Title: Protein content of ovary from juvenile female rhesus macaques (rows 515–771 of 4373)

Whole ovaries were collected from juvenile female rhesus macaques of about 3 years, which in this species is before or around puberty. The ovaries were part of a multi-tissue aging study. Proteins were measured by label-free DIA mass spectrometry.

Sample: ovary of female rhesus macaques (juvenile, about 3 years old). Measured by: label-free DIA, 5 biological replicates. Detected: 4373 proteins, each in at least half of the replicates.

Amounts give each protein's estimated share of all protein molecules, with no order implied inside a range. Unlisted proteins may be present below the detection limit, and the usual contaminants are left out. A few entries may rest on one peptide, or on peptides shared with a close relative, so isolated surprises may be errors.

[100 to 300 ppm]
Immunglobulin light chain variable region (A0A0H4LDP9); Immunglobulin light chain variable region (A0A0H4LDU5); Immunglobulin light chain variable region (A0A0H4LHJ3); Immunglobulin light chain variable region (A0A0H4LVG4); A0A1D5Q0D8; A0A1D5Q0H4; A0A1D5Q0P6; Purine rich element binding protein A (A0A1D5Q2R6); A0A1D5Q490; A0A1D5Q4L3; A0A1D5Q585; A0A1D5Q5N4; A0A1D5Q901; A0A1D5Q933; A0A1D5Q9Z0; A0A1D5QAI4; A0A1D5QB83; A0A1D5QBY4; A0A1D5QCV8; A0A1D5QD84; A0A1D5QDB6; A0A1D5QFC8; A0A1D5QFN7.
A0A1D5QFW7; E2 ubiquitin-conjugating enzyme (A0A1D5QFY2); A0A1D5QGA4; A0A1D5QIE6; A0A1D5QJ12; A0A1D5QKD0; A0A1D5QKU8; A0A1D5QPG0; A0A1D5QPJ7; A0A1D5QQM1; A0A1D5QQW6; A0A1D5QS65; A0A1D5QST3; A0A1D5QU77; A0A1D5QUD4; A0A1D5QV29; A0A1D5QVT4; A0A1D5QWM5; A0A1D5R0P8; S-phase kinase-associated protein 1 (A0A1D5R1M9); A0A1D5R3X8; A0A1D5R3Z1; A0A1D5R4U5.
A0A1D5R8D1; A0A1D5RD06; A0A1D5RED3; A0A1D5REY6; A0A1D5RFU5; A0A1D5RH63; A0A1D5RIU6; Immunglobulin light chain variable region (A0A1Z2TI05); Alpha-2-macroglobulin (A2M) [H9EXK4]; Palmitoyl-protein thioesterase ABHD10, mitochondrial (ABHD10) [H9F4F9]; Cytoplasmic aconitate hydratase (ACO1) [F7HA06]; Alpha-adducin (ADD1) [A0A1D5R5T2]; Adenylate kinase 2, mitochondrial (AK2) [A0A1D5QK39]; Aldo-keto reductase family 1 member A1 (AKR1A1) [G7MGP9]; Aldo-keto reductase family 1 member D1 (AKR1D1) [A0A1D5RJH1]; Aldo-keto reductase family 7, member A2 (aflatoxin aldehyde reductase) (AKR7L) [F7FSG0]; Methylmalonate-semialdehyde/malonate-semialdehyde dehydrogenase [acylating], mitochondrial (ALDH6A1) [F7E2B9]; 4-trimethylaminobutyraldehyde dehydrogenase (ALDH9A1) [G7MF77]; Aminopeptidase (ANPEP) [F6VKN1]; Annexin (ANXA11) [F7G8I3]; Annexin (ANXA4) [A0A1D5R5Q6]; Pentraxin family member (APCS) [F7H1V9]; DNA repair nuclease/redox regulator APEX1 (APEX1) [F7GIK6].
Adipocyte plasma membrane-associated protein (APMAP) [G7N355]; NAD(P)H-hydrate epimerase (APOA1BP) [H9EWP4]; Bifunctional purine biosynthesis protein ATIC (ATIC) [G7N8U6]; Sodium/potassium-transporting ATPase subunit beta (ATP1B1) [F7GY84]; ATP synthase peripheral stalk subunit d, mitochondrial (ATP5PD) [F6PTU2]; Macrophage-capping protein (CAPG) [G7NAI4]; Calpain-1 catalytic subunit (CAPN1) [A0A1D5QCJ8]; Calpain-2 catalytic subunit (CAPN2) [A0A1D5QV13]; F-actin-capping protein subunit beta (CAPZB) [H9EPH4]; Calcium-regulated heat-stable protein 1 (CARHSP1) [F7F6H6]; E3 ubiquitin-protein ligase CBL (CBLB) [A0A1D5Q8S8]; T-complex protein 1 subunit eta (CCT7) [F7FK98]; CD44 antigen (CD44) [F6ZDW3]; Cell division control protein 42 homolog (CDC42) [F7FVX9]; Cofilin-2 (CFL2) [G7MXF7]; C-type lectin domain family 3 member B (CLEC3B) [F6T0W5]; Chloride intracellular channel protein (CLIC1) [H9EMZ8]; Clathrin light chain (CLTA) [F6PS94]; Catechol O-methyltransferase (COMT) [F6QFW9]; Coatomer subunit alpha (COPA) [F7EHZ7]; Coactosin-like protein (COTL1) [F7F1L7]; Ceruloplasmin (CP) [F7GFB4]; C-terminal-binding protein 1 (CTBP1) [A0A1D5RJE7].
Src substrate cortactin (CTTN) [H9FR13]; Cytochrome c (CYCS) [G7MPT8]; Aspartate--tRNA ligase, cytoplasmic (DARS1) [G7NB00]; Dynactin subunit 2 (DCTN2) [F6UW67]; L-xylulose reductase (DCXR) [H9EWZ4]; Dimethylarginine dimethylaminohydrolase 1 (DDAH1) [F7HB67]; ATP-dependent RNA helicase DHX15 (DHX15) [F6YQX3]; DnaJ homolog subfamily C member 10 (DNAJC10) [A0A1D5Q0W8]; Aspartyl aminopeptidase (DNPEP) [F7ERR7]; Cytoplasmic dynein 1 heavy chain 1 (DYNC1H1) [F6VUB3]; Enoyl-CoA delta isomerase 1, mitochondrial (ECI1) [F6QGV0]; Adenosylhomocysteinase (EGK_01062) [G7MIF1]; Heat shock protein family A (Hsp70) member 12B (EGK_02619) [G7N2U9]; Proliferation-associated protein 2G4 (EGK_03786) [G7N7B2]; small monomeric GTPase (EGK_03906) [G7N7L2]; Transmembrane protein 43 (EGK_03985) [G7N7S8]; Leukotriene A(4) hydrolase (EGK_04078) [G7N571]; GOLD domain-containing protein (EGK_04326) [G7N699]; Echinoderm microtubule-associated protein-like 4 (EGK_05273) [G7N9Y1]; Stomatin (EGK_07364) [G7NG13]; Endoplasmic reticulum resident protein 44 (EGK_07498) [G7NEX7]; Peptidyl-prolyl cis-trans isomerase (EGK_10413) [G7NLF2]; Inter-alpha-trypsin inhibitor heavy chain 4 (EGK_11564) [G7ML30].
LIM zinc-binding domain-containing protein (EGK_12206) [G7MK81]; Histone H2B (EGK_14564) [G7MR41]; Complement factor B (EGK_14738) [G7MRL4]; Small ribosomal subunit protein uS13 (EGK_14778) [G7MRP7]; Phosphopentomutase (EGK_15643) [G7MSQ8]; Uncharacterized protein (EGK_16308) [G7MSG5]; Complement component C7 (EGK_16447) [G7MV54]; Glutathione reductase (EGK_18824) [G7N0U3]; RRM domain-containing protein (EGK_19083) [G7MZN5]; Erlin (ERLIN2) [F6R5W0]; Extended synaptotagmin-1 (ESYT1) [A0A1D5QPB7]; F6QDA6; F6RSH7; Large ribosomal subunit protein eL34 (F6W0F3); Uncharacterized protein (F6WA43); F6WHL1; F6WTT7; F6XR95; F6Y7M3; F7AD80; F7DV12; F7EGP4; F7FQN1.
F7FYX9; F7G580; F7G702; F7H4H9; F7HCD8; Microtubule-associated proteins 1A/1B light chain 3B (F7HI62); F7HUG3; Fatty acid binding protein 3 (FABP3) [G7MI71]; Fatty acid binding protein 5 (FABP5) [F6YIY5]; Fumarylacetoacetate hydrolase domain containing 2A (FAHD2A) [H9FV51]; FAM111 trypsin like peptidase A (FAM111A) [F6PVL0]; Fibulin-1 (FBLN1) [F6PLV7]; Fibulin-5 (FBLN5) [A0A1D5RJX9]; F-box and leucine rich repeat protein 2 (FBXL2) [F7GGN8]; peptidylprolyl isomerase (FKBP2) [A0A1D5QSN2]; Filamin C (FLNC) [A0A1D5QPK8]; Fibronectin (FN1) [H9YY13]; G7MS41; Galactokinase (GALK1) [F7DF76]; Glutaredoxin-related protein 5, mitochondrial (GLRX5) [F7HJB2]; Glutamate dehydrogenase 1, mitochondrial (GLUD1) [H9Z7V8]; Guanine nucleotide-binding protein subunit gamma (GNG12) [I0FMD9]; Glutathione peroxidase (GPX3) [A0A1D5QUU6].
H9H2M7; H9H2U1; Immunoglobulin lambda variable 3-9 (H9H302); HDGF like 3 (HDGFL3) [H9FV36]; 3-hydroxyisobutyrate dehydrogenase (HIBADH) [F6W2R9]; Heterogeneous nuclear ribonucleoprotein F (HNRNPF) [F6UEF5]; Heat shock 70 kDa protein 4 (HSPA4) [A0A1D5QUV8]; Heat shock protein beta-6 (HSPB6) [F6PQ65]; Iron-sulfur cluster assembly 2 homolog, mitochondrial (ISCA2) [H9EW17]; Isochorismatase domain-containing protein 1 (ISOC1) [H9ESJ6]; Inter-alpha-trypsin inhibitor heavy chain 2 (ITIH2) [F7A9T8]; KH domain-containing, RNA-binding, signal transduction-associated protein 1 (KHDRBS1) [H9EMX6]; Fragile site-associated protein (KIAA1109) [H9G0L4]; Importin subunit beta-1 (KPNB1) [H9EP23]; LIM and SH3 domain protein 1 (LASP1) [F7CPT5]; Leiomodin-1 (LMOD1) [F6TZ47]; succinate dehydrogenase (LOC723069) [A0A1D5QKU3]; Prolow-density lipoprotein receptor-related protein 1 (LRP1) [H9EMK7]; Leucine-rich repeat-containing protein 47 (LRRC47) [H9F6E2]; Acyl-protein thioesterase 1 (LYPLA1) [A0A1D5Q5J5]; S-adenosylmethionine synthase (MAT2A) [H9FUH5]; Cell surface glycoprotein MUC18 (MCAM) [A0A1D5Q716]; Methyl-CpG-binding protein 2 (MECP2) [F7GKH5].
Microsomal glutathione S-transferase 2 (MGST2) [F6RJ20]; Sulfurtransferase (MPST) [F7EJT9]; Myosin light chain kinase 2, skeletal/cardiac muscle (MYLK2) [F6SXZ6]; Adaptin ear-binding coat-associated protein 1 (NECAP1) [F7DZS2]; Nucleolar protein 6 (NOL6) [F6X5T2]; Aminopeptidase (NPEPPS) [F6TM63]; Nucleophosmin (NPM1) [F7AWJ2]; Nuclear transport factor 2 (NUTF2) [H9EQR2]; Homeodomain interacting protein kinase 1 (OLFML3) [F7FB04]; Alpha-1-acid glycoprotein (ORM1) [F7H7G9]; Platelet-activating factor acetylhydrolase IB subunit alpha2 (PAFAH1B2) [F6WXP0]; Protein-L-isoaspartate O-methyltransferase (PCMT1) [F7GFV8]; Programmed cell death protein 5 (PDCD5) [F6S8R2]; Programmed cell death 6-interacting protein (PDCD6IP) [H9Z3W8]; 6-phosphogluconate dehydrogenase, decarboxylating (PGD) [H9FVT4]; Membrane-associated progesterone receptor component 2 (PGRMC2) [H9F5N4]; Plectin (PLEC) [F6X5W2]; Peptidyl-prolyl cis-trans isomerase (PPIF) [F7EJE1]; Serine/threonine-protein phosphatase (PPP1CA) [F7GWK7]; Protein phosphatase 2 scaffold subunit Aalpha (PPP2R1A) [F6RRV0]; cAMP-dependent protein kinase (PRKACB) [A0A1D5Q2Z5]; Proteasome subunit alpha type (PSMA1) [F6XNK5]; Prostaglandin E synthase 3 (PTGES3) [A0A1D5Q915].
Inactive tyrosine-protein kinase 7 (PTK7) [F7G3Z5]; Elongation factor 1-delta (PYCR3) [F7GRR3]; Alpha-1,4 glucan phosphorylase (PYGB) [F6RV78]; Alpha-1,4 glucan phosphorylase (PYGM) [F6Z728]; small monomeric GTPase (RAB11B) [H9ZFC3]; small monomeric GTPase (RAB5C) [A0A1D5QW07]; RNA-binding protein 8A (RBM8A) [F7GPQ9]; Regulator of chromosome condensation (RCC1) [F7H672]; Protein RCC2 (RCC2) [H9ZB97]; Ras homolog family member A (RHOA) [G7MIM5]; Large ribosomal subunit protein uL14 (RPL23) [A0A1D5R3G7]; 60S ribosomal protein L27 (RPL27) [F7GZ82]; Large ribosomal subunit protein eL30 (RPL30) [F7GQT7]; Large ribosomal subunit protein uL2 (RPL8) [G7N0D2]; Small ribosomal subunit protein uS9 (RPS16) [F6T928]; Small ribosomal subunit protein eS19 (RPS19) [F6YVX1]; Small ribosomal subunit protein uS5 (RPS2) [A0A1D5QCW5]; 40S ribosomal protein S8 (RPS8) [F7DV33]; Reticulon (RTN4) [F6UZQ6]; RuvB-like helicase (RUVBL2) [F6ZUY6]; Serum amyloid A protein (SAA4) [F6V9Q5]; Septin (SEPTIN6) [F6TJ60]; Serpin family F member 1 (SERPINF1) [F6ZGR2].
Splicing factor 3B subunit 3 (SF3B3) [G7NQQ5]; Small nuclear ribonucleoprotein-associated protein (SNRPB) [A0A1D5Q2L1]; Sorting nexin-3 (SNX3) [F6W8H1]; Sepiapterin reductase (SPR) [F6YUE9]; Signal recognition particle 9 kDa protein (SRP9) [G7MEF6]; Serine/arginine-rich splicing factor 9 (SRSF9) [H9G185]; Single-stranded DNA-binding protein, mitochondrial (SSBP1) [A0A1D5QD86]; Synaptophysin like 1 (SYPL1) [F7B9I1]; TAR DNA-binding protein 43 (TARDBP) [H9EMX3]; T-complex protein 1 subunit alpha (TCP1) [F6T4X7]; Thy-1 membrane glycoprotein (THY1) [F7EW76]; Mitochondrial import inner membrane translocase subunit (TIMM9) [F6VUA9]; Transmembrane emp24 domain-containing protein 10 (TMED10) [A0A1D5R1P2]; Transmembrane protein 97 (TMEM97) [G7NGI6]; Tensin 1 (TNS1) [A0A1D5QDC2]; Translin (TSN) [A0A1D5Q6F0]; Terminal uridylyl transferase 7 (TUT7) [F7FDV7]; Thioredoxin domain-containing protein 5 (TXNDC5) [F7E4H1]; Splicing factor U2AF subunit (U2AF2) [F6RZR0]; Ubiquitin conjugating enzyme E2 I (UBE2I) [F6PWX4]; UTP--glucose-1-phosphate uridylyltransferase (UGP2) [A0A1D5QVG3]; Ubiquinol-cytochrome c reductase core protein II (UQCRC2) [F6QWF3]; Cytochrome b-c1 complex subunit 8 (UQCRQ) [F6RLW7].
Vesicle-associated membrane protein-associated protein A (VAPA) [H9EQZ5]; VPS26, retromer complex component A (VPS26A) [H9EPD6]; Vacuolar protein sorting-associated protein 35 (VPS35) [A0A1D5QC07]; Vacuolar protein sorting-associated protein 54 (VPS54) [F7A4V8].